TGGT1_265330 putative cell-cycle-associated protein kinase GSK, Toxoplasma gondii [A0A125YY75]

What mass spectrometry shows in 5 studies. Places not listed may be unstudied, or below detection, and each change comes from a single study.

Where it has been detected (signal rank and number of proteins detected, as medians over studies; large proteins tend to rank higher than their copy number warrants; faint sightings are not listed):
cultured cells — no. 420 of 2600 (1 study)
tachyzoites — no. 570 of 4400 (3 studies, 340 to 900)

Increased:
Toxoplasma gondii infection vs uninfected — cultured human cells — quantified only in infected (n=6)